**Hydrolase, alpha/beta fold family (MXAN_0201) in Myxococcus xanthus**

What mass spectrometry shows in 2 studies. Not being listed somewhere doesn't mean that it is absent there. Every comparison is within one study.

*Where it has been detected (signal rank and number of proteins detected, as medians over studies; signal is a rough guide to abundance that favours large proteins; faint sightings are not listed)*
• cultured cells — #1800 of 3600 (2 studies, 1400 to 2200)

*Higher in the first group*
• mitomycin C (5 h) vs untreated — exponentially growing suspension cultures of Myxococcus xanthus DK1622 in CTT medium — 2.1x (n=4)

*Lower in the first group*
• ddiA deletion vs wild type — exponentially growing suspension cultures of Myxococcus xanthus DK1622 in CTT medium — 1.6x (n=4)